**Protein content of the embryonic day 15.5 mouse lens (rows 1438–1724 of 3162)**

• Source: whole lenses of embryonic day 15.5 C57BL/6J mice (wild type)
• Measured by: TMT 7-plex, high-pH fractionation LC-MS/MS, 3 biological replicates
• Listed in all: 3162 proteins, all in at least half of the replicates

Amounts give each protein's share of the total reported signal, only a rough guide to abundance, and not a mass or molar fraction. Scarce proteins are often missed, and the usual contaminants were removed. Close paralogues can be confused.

Rida (2-iminobutanoate/2-iminopropanoate deaminase) [P52760]: 27 ppm; Ak1 (Adenylate kinase isoenzyme 1) [Q9R0Y5]: 27 ppm; Copz1 (Coatomer subunit zeta-1) [P61924]: 27 ppm; Ufl1 (E3 UFM1-protein ligase 1) [Q8CCJ3]: 26 ppm; Nop56 (Nucleolar protein 56) [Q9D6Z1]: 26 ppm; Enah (Protein enabled homolog) [Q03173]: 26 ppm; Dhx29 (ATP-dependent RNA helicase DHX29) [Q6PGC1]: 26 ppm; Ndufb11 (NADH dehydrogenase [ubiquinone] 1 beta subcomplex subunit 11, mitochondrial) [O09111]: 26 ppm; Hdgfl2 (Hepatoma-derived growth factor-related protein 2) [Q3UMU9]: 26 ppm; Sipa1l3 (Signal-induced proliferation-associated 1-like protein 3) [G3X9J0]: 26 ppm; Trap1 (Heat shock protein 75 kDa, mitochondrial) [Q9CQN1]: 26 ppm.
Aak1 (AP2-associated protein kinase 1) [Q3UHJ0]: 26 ppm; Ccar1 (Cell division cycle and apoptosis regulator protein 1) [Q8CH18]: 26 ppm; Etfdh (Electron transfer flavoprotein-ubiquinone oxidoreductase, mitochondrial) [Q921G7]: 26 ppm; Sfxn1 (Sideroflexin-1) [Q99JR1]: 26 ppm; Armc10 (Armadillo repeat-containing protein 10) [Q9D0L7]: 26 ppm; Denr (Density-regulated protein) [Q9CQJ6]: 26 ppm; Tbc1d15 (TBC1 domain family member 15) [Q9CXF4]: 26 ppm; Hgs (Hepatocyte growth factor-regulated tyrosine kinase substrate) [Q99LI8]: 26 ppm; Fhl1 (Four and a half LIM domains protein 1) [P97447]: 26 ppm; Erich5 (Glutamate-rich protein 5) [Q8K0S2]: 26 ppm; Aspscr1 (Tether containing UBX domain for GLUT4) [Q8VBT9]: 26 ppm.
Tra2b (Transformer-2 protein homolog beta) [P62996]: 26 ppm; Mavs (Mitochondrial antiviral-signaling protein) [Q8VCF0]: 26 ppm; Cstb (Cystatin-B) [Q62426]: 26 ppm; Srp9 (Signal recognition particle 9 kDa protein) [P49962]: 26 ppm; Uchl5 (Ubiquitin carboxyl-terminal hydrolase isozyme L5) [Q9WUP7]: 26 ppm; Mtx1 (Metaxin-1) [P47802]: 26 ppm; Pals2 (Protein PALS2) [Q9JLB0]: 26 ppm; Ap3b1 (AP-3 complex subunit beta-1) [Q9Z1T1]: 26 ppm; Rab5a (Ras-related protein Rab-5A) [Q9CQD1]: 25 ppm; Timm13 (Mitochondrial import inner membrane translocase subunit Tim13) [P62075]: 25 ppm; Rbm10/Rbm5 (RNA-binding protein 10) [Q99KG3]: 25 ppm.
Scamp3 (Secretory carrier-associated membrane protein 3) [O35609]: 25 ppm; Gabarapl2/Gabarapl1 (Gamma-aminobutyric acid receptor-associated protein-like 2) [P60521]: 25 ppm, found in 2 of 3; Eif6 (Eukaryotic translation initiation factor 6) [O55135]: 25 ppm; Dhfr (Dihydrofolate reductase) [P00375]: 25 ppm; Timm44 (Mitochondrial import inner membrane translocase subunit TIM44) [O35857]: 25 ppm; Washc2 (WASH complex subunit 2) [Q6PGL7]: 25 ppm; Aldh4a1 (Delta-1-pyrroline-5-carboxylate dehydrogenase, mitochondrial) [Q8CHT0]: 25 ppm; Ndufb5 (NADH dehydrogenase [ubiquinone] 1 beta subcomplex subunit 5, mitochondrial) [Q9CQH3]: 25 ppm; U2surp (U2 snRNP-associated SURP motif-containing protein) [Q6NV83]: 25 ppm; Mri1 (Methylthioribose-1-phosphate isomerase) [Q9CQT1]: 25 ppm; Abcf3 (ATP-binding cassette sub-family F member 3) [Q8K268]: 25 ppm.
Arl6ip1 (ADP-ribosylation factor-like protein 6-interacting protein 1) [Q9JKW0]: 25 ppm; Ndufc2 (NADH dehydrogenase [ubiquinone] 1 subunit C2) [Q9CQ54]: 25 ppm; Ncbp1 (Nuclear cap-binding protein subunit 1) [Q3UYV9]: 25 ppm; Csrp1 (Cysteine and glycine-rich protein 1) [P97315]: 25 ppm; Gclc (Glutamate--cysteine ligase catalytic subunit) [P97494]: 25 ppm; Cdc34/Ube2r2 (Ubiquitin-conjugating enzyme E2 R1) [Q8CFI2]: 25 ppm; Prpf6/Eif5b (Pre-mRNA-processing factor 6) [Q91YR7]: 25 ppm; Nans (N-acetylneuraminate-9-phosphate synthase) [Q99J77]: 25 ppm; Csk (Tyrosine-protein kinase CSK) [P41241]: 25 ppm; Uqcrh (Cytochrome b-c1 complex subunit 6, mitochondrial) [P99028]: 25 ppm; Surf4 (Surfeit locus protein 4) [Q64310]: 24 ppm.
Epdr1 (Mammalian ependymin-related protein 1) [Q99M71]: 24 ppm; Ero1a (ERO1-like protein alpha) [Q8R180]: 24 ppm; Cdkn1c (Cyclin-dependent kinase inhibitor 1C) [P49919]: 24 ppm; Hsbp1 (Heat shock factor-binding protein 1) [Q9CQZ1]: 24 ppm; Pnp (Purine nucleoside phosphorylase) [P23492]: 24 ppm; Sart3 (Spliceosome associated factor 3, U4/U6 recycling protein) [Q9JLI8]: 24 ppm; Birc6 (Dual E2 ubiquitin-conjugating enzyme/E3 ubiquitin-protein ligase BIRC6) [O88738]: 24 ppm; Lims1 (LIM and senescent cell antigen-like-containing domain protein 1) [Q99JW4]: 24 ppm; Myl6b/Myl6 (Myosin light chain 6B) [Q8CI43]: 24 ppm, found in 2 of 3; Smc2 (Structural maintenance of chromosomes protein 2) [Q8CG48]: 24 ppm; Nup98 (Nuclear pore complex protein Nup98-Nup96) [Q6PFD9]: 24 ppm.
Cast (Calpastatin) [P51125]: 24 ppm; Tpp1 (Tripeptidyl-peptidase 1) [O89023]: 24 ppm; Itgav (Integrin alpha-V) [P43406]: 24 ppm; Znf706 (Zinc finger protein 706) [Q9D115]: 24 ppm; Stag2 (Cohesin subunit SA-2) [O35638]: 24 ppm; Ctps2 (CTP synthase 2) [P70303]: 24 ppm; Fkbp8 (Peptidyl-prolyl cis-trans isomerase FKBP8) [O35465]: 24 ppm; Me1 (NADP-dependent malic enzyme) [P06801]: 24 ppm; Tp53bp1 (TP53-binding protein 1) [P70399]: 24 ppm; Acad9 (Complex I assembly factor ACAD9, mitochondrial) [Q8JZN5]: 24 ppm; Dip2b (Disco-interacting protein 2 homolog B) [Q3UH60]: 24 ppm.
Gsta4 (Glutathione S-transferase A4) [P24472]: 24 ppm; Eny2 (Transcription and mRNA export factor ENY2) [Q9JIX0]: 24 ppm; Hk1 (Hexokinase-1) [P17710]: 24 ppm; Atp6v1d (V-type proton ATPase subunit D) [P57746]: 24 ppm; Eif2b5 (Translation initiation factor eIF2B subunit epsilon) [Q8CHW4]: 24 ppm; Trir (Telomerase RNA component interacting RNase) [Q9D735]: 23 ppm; Tmed4 (Transmembrane emp24 domain-containing protein 4) [Q8R1V4]: 23 ppm; Lzic (Protein LZIC) [Q8K3C3]: 23 ppm; Prrc1 (Protein PRRC1) [Q3UPH1]: 23 ppm; Rsl1d1 (Ribosomal L1 domain-containing protein 1) [Q8BVY0]: 23 ppm; Sfr1 (Swi5-dependent recombination DNA repair protein 1 homolog) [Q8BP27]: 23 ppm.
Ddx39a (ATP-dependent RNA helicase DDX39A) [Q8VDW0]: 23 ppm; Ccdc124 (Coiled-coil domain-containing protein 124) [Q9D8X2]: 23 ppm; Wipi2 (WD repeat domain phosphoinositide-interacting protein 2) [Q80W47]: 23 ppm; Cdk1 (Cyclin-dependent kinase 1) [P11440]: 23 ppm; Letm1 (Mitochondrial proton/calcium exchanger protein) [Q9Z2I0]: 23 ppm; Ssr4 (Translocon-associated protein subunit delta) [Q62186]: 23 ppm; Faf1 (FAS-associated factor 1) [P54731]: 23 ppm; Stx12 (Syntaxin-12) [Q9ER00]: 23 ppm; Gns (N-acetylglucosamine-6-sulfatase) [Q8BFR4]: 23 ppm; Naxd (ATP-dependent (S)-NAD(P)H-hydrate dehydratase) [Q9CZ42]: 23 ppm; Qki (KH domain-containing RNA-binding protein QKI) [Q9QYS9]: 23 ppm.
Tmod3 (Tropomodulin-3) [Q9JHJ0]: 23 ppm; Mtmr9 (Myotubularin-related protein 9) [Q9Z2D0]: 23 ppm; Cherp (Calcium homeostasis endoplasmic reticulum protein) [Q8CGZ0]: 23 ppm; Slc39a7 (Zinc transporter SLC39A7) [Q31125]: 23 ppm; Bcar1 (Breast cancer anti-estrogen resistance protein 1) [Q61140]: 22 ppm; Ppme1 (Protein phosphatase methylesterase 1) [Q8BVQ5]: 22 ppm; Nampt (Nicotinamide phosphoribosyltransferase) [Q99KQ4]: 22 ppm; Hspa14 (Heat shock 70 kDa protein 14) [Q99M31]: 22 ppm; Ppp3r1 (Calcineurin subunit B type 1) [Q63810]: 22 ppm; Actl6a (Actin-like protein 6A) [Q9Z2N8]: 22 ppm; Clasp2 (CLIP-associating protein 2) [Q8BRT1]: 22 ppm.
Pdxdc1 (Pyridoxal-dependent decarboxylase domain-containing protein 1) [Q99K01]: 22 ppm; Lsm2 (U6 snRNA-associated Sm-like protein LSm2) [O35900]: 22 ppm; Me2 (NAD-dependent malic enzyme, mitochondrial) [Q99KE1]: 22 ppm; Cnot1 (CCR4-NOT transcription complex subunit 1) [Q6ZQ08]: 22 ppm; Nup214 (Nuclear pore complex protein Nup214) [Q80U93]: 22 ppm; Ubap2 (Ubiquitin-associated protein 2) [Q91VX2]: 22 ppm; M6pr (Cation-dependent mannose-6-phosphate receptor) [P24668]: 22 ppm; Tmem109 (Voltage-gated monoatomic cation channel TMEM109) [Q3UBX0]: 22 ppm; Palld (Palladin) [Q9ET54]: 22 ppm; Sh3glb2 (Endophilin-B2) [Q8R3V5]: 22 ppm; Pspc1 (Paraspeckle component 1) [Q8R326]: 22 ppm.
Glb1 (Beta-galactosidase) [P23780]: 22 ppm; Gtpbp1 (GTP-binding protein 1) [O08582]: 22 ppm; Espn (Espin) [Q9ET47]: 22 ppm; Faf2 (FAS-associated factor 2) [Q3TDN2]: 22 ppm; Nae1 (NEDD8-activating enzyme E1 regulatory subunit) [Q8VBW6]: 22 ppm; Tm9sf4 (Transmembrane 9 superfamily member 4) [Q8BH24]: 22 ppm; Msh2 (DNA mismatch repair protein Msh2) [P43247]: 22 ppm; Arl1 (ADP-ribosylation factor-like protein 1) [P61211]: 22 ppm; Nfu1 (NFU1 iron-sulfur cluster scaffold homolog, mitochondrial) [Q9QZ23]: 22 ppm; Asrgl1 (Isoaspartyl peptidase/L-asparaginase) [Q8C0M9]: 22 ppm; Cdc26 (Anaphase-promoting complex subunit CDC26) [Q99JP4]: 21 ppm.
Strn4/Strn3/Strn (Striatin-4) [P58404]: 21 ppm; Mob1b (MOB kinase activator 1B) [Q8BPB0]: 21 ppm; Prkca/Prkcd (Protein kinase C alpha type) [P20444]: 21 ppm; Lgals3 (Galectin-3) [P16110]: 21 ppm; Sepsecs (O-phosphoseryl-tRNA(Sec) selenium transferase) [Q6P6M7]: 21 ppm, found in 2 of 3; Mta1 (Metastasis-associated protein MTA1) [Q8K4B0]: 21 ppm; Snca (Alpha-synuclein) [O55042]: 21 ppm; Brox (BRO1 domain-containing protein BROX) [Q8K2Q7]: 21 ppm; Fabp3/Fabp7 (Fatty acid-binding protein, heart) [P11404]: 21 ppm; Smarca1/Smarca5 (SWI/SNF-related matrix-associated actin-dependent regulator of chromatin subfamily A member 1) [Q6PGB8]: 21 ppm; Lgmn (Legumain) [O89017]: 21 ppm.
Sart1/Sart3/Ube2l3 (U4/U6.U5 tri-snRNP-associated protein 1) [Q9Z315]: 21 ppm; Smarca4 (SWI/SNF-related matrix-associated actin-dependent regulator of chromatin subfamily A member 4) [Q3TKT4]: 21 ppm; Stat5b (Signal transducer and activator of transcription 5B) [P42232]: 21 ppm; Vta1 (Vacuolar protein sorting-associated protein VTA1 homolog) [Q9CR26]: 21 ppm; Stt3b (Dolichyl-diphosphooligosaccharide--protein glycosyltransferase subunit STT3B) [Q3TDQ1]: 21 ppm; Cfap36 (Cilia- and flagella-associated protein 36) [Q8C6E0]: 21 ppm; Prelid1 (PRELI domain-containing protein 1, mitochondrial) [Q8R107]: 21 ppm; Dpy30 (Protein dpy-30 homolog) [Q99LT0]: 21 ppm; Ranbp6/Ipo5 (Ran-binding protein 6) [Q8BIV3]: 21 ppm, found in 2 of 3; Cfdp1 (Craniofacial development protein 1) [O88271]: 21 ppm; Eps15l1 (Epidermal growth factor receptor substrate 15-like 1) [Q60902]: 21 ppm.
Ipo11 (Importin-11) [Q8K2V6]: 21 ppm; Acadsb (Short/branched chain specific acyl-CoA dehydrogenase, mitochondrial) [Q9DBL1]: 21 ppm; Map2k4 (Dual specificity mitogen-activated protein kinase kinase 4) [P47809]: 21 ppm; Cisd3 (CDGSH iron-sulfur domain-containing protein 3, mitochondrial) [B1AR13]: 21 ppm; Acy1 (Aminoacylase-1) [Q99JW2]: 21 ppm; Emb (Embigin) [P21995]: 21 ppm; Rdh11 (Retinol dehydrogenase 11) [Q9QYF1]: 21 ppm; Eif2b1 (Translation initiation factor eIF2B subunit alpha) [Q99LC8]: 20 ppm; Actn2 (Alpha-actinin-2) [Q9JI91]: 20 ppm; Cpd (Carboxypeptidase D) [O89001]: 20 ppm; Nudt3 (Diphosphoinositol polyphosphate phosphohydrolase 1) [Q9JI46]: 20 ppm.
Amt (Aminomethyltransferase, mitochondrial) [Q8CFA2]: 20 ppm; Wdr26 (WD repeat-containing protein 26) [Q8C6G8]: 20 ppm; Sf3b5 (Splicing factor 3B subunit 5) [Q923D4]: 20 ppm; Supt5h (Transcription elongation factor SPT5) [O55201]: 20 ppm; Pmvk (Phosphomevalonate kinase) [Q9D1G2]: 20 ppm; Acyp1 (Acylphosphatase-1) [P56376]: 20 ppm; Fkbp1a (Peptidyl-prolyl cis-trans isomerase FKBP1A) [P26883]: 20 ppm; Dynlrb1 (Dynein light chain roadblock-type 1) [P62627]: 20 ppm; Xrcc6 (X-ray repair cross-complementing protein 6) [P23475]: 20 ppm; Atp6v1g1 (V-type proton ATPase subunit G 1) [Q9CR51]: 20 ppm; Gusb (Beta-glucuronidase) [P12265]: 20 ppm.
Arpc1b (Actin-related protein 2/3 complex subunit 1B) [Q9WV32]: 20 ppm; Alad (Delta-aminolevulinic acid dehydratase) [P10518]: 20 ppm; Hist1h2af (Histone H2A type 1-F) [Q8CGP5]: 20 ppm; Bag5 (BAG family molecular chaperone regulator 5) [Q8CI32]: 20 ppm; Cox17 (Cytochrome c oxidase copper chaperone) [P56394]: 20 ppm; Mcrip1 (Mapk-regulated corepressor-interacting protein 1) [Q3UGS4]: 20 ppm; Ttc1 (Tetratricopeptide repeat protein 1) [Q91Z38]: 20 ppm; Dctn4 (Dynactin subunit 4) [Q8CBY8]: 20 ppm; Polb (DNA polymerase beta) [Q8K409]: 20 ppm; Larp4 (La-related protein 4) [Q8BWW4]: 20 ppm; Bag1 (BAG family molecular chaperone regulator 1) [Q60739]: 20 ppm.
Rwdd1 (RWD domain-containing protein 1) [Q9CQK7]: 20 ppm; Parva (Alpha-parvin) [Q9EPC1]: 20 ppm; Xpot (Exportin-T) [Q9CRT8]: 20 ppm; Msto1 (Protein misato homolog 1) [Q2YDW2]: 20 ppm; Csnk2a2 (Casein kinase II subunit alpha') [O54833]: 20 ppm; Dtd2 (D-aminoacyl-tRNA deacylase 2) [Q8BHA3]: 20 ppm; Lcp1 (Plastin-2) [Q61233]: 20 ppm; Smarcb1 (SWI/SNF-related matrix-associated actin-dependent regulator of chromatin subfamily B member 1) [Q9Z0H3]: 20 ppm; Fam98a (Protein FAM98A) [Q3TJZ6]: 20 ppm; Lamp2 (Lysosome-associated membrane glycoprotein 2) [P17047]: 20 ppm; Rer1 (Protein RER1) [Q9CQU3]: 20 ppm.
Commd3 (COMM domain-containing protein 3) [Q63829]: 20 ppm; Tpmt (Thiopurine S-methyltransferase) [O55060]: 20 ppm; Naa25 (N-alpha-acetyltransferase 25, NatB auxiliary subunit) [Q8BWZ3]: 19 ppm; Ndufb6 (NADH dehydrogenase [ubiquinone] 1 beta subcomplex subunit 6) [Q3UIU2]: 19 ppm; Vps25 (Vacuolar protein-sorting-associated protein 25) [Q9CQ80]: 19 ppm; Atp6v0d1 (V-type proton ATPase subunit d 1) [P51863]: 19 ppm; Lsm6 (U6 snRNA-associated Sm-like protein LSm6) [P62313]: 19 ppm; Stxbp6 (Syntaxin-binding protein 6) [Q8R3T5]: 19 ppm; Srpk1 (SRSF protein kinase 1) [O70551]: 19 ppm; Gga1 (ADP-ribosylation factor-binding protein GGA1) [Q8R0H9]: 19 ppm; Tsg101 (Tumor susceptibility gene 101 protein) [Q61187]: 19 ppm.
Nploc4 (Nuclear protein localization protein 4 homolog) [P60670]: 19 ppm; Efl1 (Elongation factor-like GTPase 1) [Q8C0D5]: 19 ppm; Rab8a (Ras-related protein Rab-8A) [P55258]: 19 ppm; Rnf214/Tpm2/Tpm3/… (RING finger protein 214) [Q8BFU3]: 19 ppm; Macroh2a1 (Core histone macro-H2A.1) [Q9QZQ8]: 19 ppm; Mapre2 (Microtubule-associated protein RP/EB family member 2) [Q8R001]: 19 ppm; Sumo1 (Small ubiquitin-related modifier 1) [P63166]: 19 ppm; Cisd1 (CDGSH iron-sulfur domain-containing protein 1) [Q91WS0]: 19 ppm; Arfgap1 (ADP-ribosylation factor GTPase-activating protein 1) [Q9EPJ9]: 19 ppm; Ogt (UDP-N-acetylglucosamine--peptide N-acetylglucosaminyltransferase 110 kDa subunit) [Q8CGY8]: 19 ppm; Snrpe (Small nuclear ribonucleoprotein E) [P62305]: 19 ppm.
Tm9sf3 (Transmembrane 9 superfamily member 3) [Q9ET30]: 19 ppm; Nrbp1 (Nuclear receptor-binding protein) [Q99J45]: 19 ppm; Paip2 (Polyadenylate-binding protein-interacting protein 2) [Q9D6V8]: 19 ppm; P3h1 (Prolyl 3-hydroxylase 1) [Q3V1T4]: 19 ppm; Selenow (Selenoprotein W) [P63300]: 19 ppm; Tmem33 (Transmembrane protein 33) [Q9CR67]: 19 ppm; Dnajc2 (DnaJ homolog subfamily C member 2) [P54103]: 19 ppm; Ufd1 (Ubiquitin recognition factor in ER-associated degradation protein 1) [P70362]: 19 ppm; Nenf (Neudesin) [Q9CQ45]: 19 ppm; Rab3a/Rab8b/Rab8a (Ras-related protein Rab-3A) [P63011]: 19 ppm; Scamp4 (Secretory carrier-associated membrane protein 4) [Q9JKV5]: 19 ppm.
Snta1 (Alpha-1-syntrophin) [Q61234]: 19 ppm; Pip5kl1 (Phosphatidylinositol 4-phosphate 5-kinase-like protein 1) [Q6U7H8]: 19 ppm; Dpysl3 (Dihydropyrimidinase-related protein 3) [Q62188]: 19 ppm; Rae1 (mRNA export factor) [Q8C570]: 19 ppm; Ccs (Copper chaperone for superoxide dismutase) [Q9WU84]: 19 ppm; Mycbp (c-Myc-binding protein) [Q9EQS3]: 19 ppm; Gtf2f1 (General transcription factor IIF subunit 1) [Q3THK3]: 19 ppm; Chchd3 (MICOS complex subunit Mic19) [Q9CRB9]: 19 ppm; Pgam5 (Serine/threonine-protein phosphatase PGAM5, mitochondrial) [Q8BX10]: 19 ppm; Map2k2 (Dual specificity mitogen-activated protein kinase kinase 2) [Q63932]: 19 ppm; Guk1 (Guanylate kinase) [Q64520]: 19 ppm.
Aip (AH receptor-interacting protein) [O08915]: 19 ppm; Lypla1 (Acyl-protein thioesterase 1) [P97823]: 19 ppm; Mtor (Serine/threonine-protein kinase mTOR) [Q9JLN9]: 19 ppm; Dusp3 (Dual specificity protein phosphatase 3) [Q9D7X3]: 19 ppm; Arl6ip5 (PRA1 family protein 3) [Q8R5J9]: 19 ppm; Thumpd3 (tRNA (guanine(6)-N(2))-methyltransferase THUMP3) [P97770]: 19 ppm; Dkc1 (H/ACA ribonucleoprotein complex subunit DKC1) [Q9ESX5]: 19 ppm; Chchd2 (Coiled-coil-helix-coiled-coil-helix domain-containing protein 2) [Q9D1L0]: 19 ppm; Mtrex (Exosome RNA helicase MTR4) [Q9CZU3]: 19 ppm; Kif3a (Kinesin-like protein KIF3A) [P28741]: 19 ppm; Selenbp1 (Methanethiol oxidase) [P17563]: 19 ppm.
Exoc4 (Exocyst complex component 4) [O35382]: 19 ppm; Top2b (DNA topoisomerase 2-beta) [Q64511]: 19 ppm; Dnajb2 (DnaJ homolog subfamily B member 2) [Q9QYI5]: 19 ppm; Znrd2 (Protein ZNRD2) [P56873]: 19 ppm; Plpbp (Pyridoxal phosphate homeostasis protein) [Q9Z2Y8]: 19 ppm; Apoe (Apolipoprotein E) [P08226]: 18 ppm; Msi2/Msi1 (RNA-binding protein Musashi homolog 2) [Q920Q6]: 18 ppm; Diablo (Diablo IAP-binding mitochondrial protein) [Q9JIQ3]: 18 ppm; Ubxn6 (UBX domain-containing protein 6) [Q99PL6]: 18 ppm; Ddx42 (ATP-dependent RNA helicase DDX42) [Q810A7]: 18 ppm; Uba5 (Ubiquitin-like modifier-activating enzyme 5) [Q8VE47]: 18 ppm.
Rab21 (Ras-related protein Rab-21) [P35282]: 18 ppm; Stk38 (Serine/threonine-protein kinase 38) [Q91VJ4]: 18 ppm; Gstz1 (Maleylacetoacetate isomerase) [Q9WVL0]: 18 ppm; Pxn (Paxillin) [Q8VI36]: 18 ppm; Lsm12 (Protein LSM12) [Q9D0R8]: 18 ppm; Ptgr2 (Prostaglandin reductase 2) [Q8VDQ1]: 18 ppm; Osbpl11 (Oxysterol-binding protein-related protein 11) [Q8CI95]: 18 ppm; Pdcd10 (Programmed cell death protein 10) [Q8VE70]: 18 ppm; Lancl1 (Glutathione S-transferase LANCL1) [O89112]: 18 ppm; Clpp (ATP-dependent Clp protease proteolytic subunit, mitochondrial) [O88696]: 18 ppm; Chmp3 (Charged multivesicular body protein 3) [Q9CQ10]: 18 ppm.
Pigs (GPI-anchor transamidase component PIGS) [Q6PD26]: 18 ppm; Ppcs (Phosphopantothenate--cysteine ligase) [Q8VDG5]: 18 ppm; Plin3 (Perilipin-3) [Q9DBG5]: 18 ppm; Opa1 (Dynamin-like GTPase OPA1, mitochondrial) [P58281]: 18 ppm; Ablim1 (Actin-binding LIM protein 1) [Q8K4G5]: 18 ppm; Lama1 (Laminin subunit alpha-1) [P19137]: 18 ppm; Ap1s1 (AP-1 complex subunit sigma-1A) [P61967]: 18 ppm; Fahd2a (Oxaloacetate tautomerase Fahd2a, mitochondrial) [Q3TC72]: 18 ppm; Ank3 (Ankyrin-3) [G5E8K5]: 18 ppm; Larp4b (La-related protein 4B) [Q6A0A2]: 18 ppm; Pbdc1 (Protein PBDC1) [Q9D0B6]: 18 ppm.
Rpa1 (Replication protein A 70 kDa DNA-binding subunit) [Q8VEE4]: 18 ppm.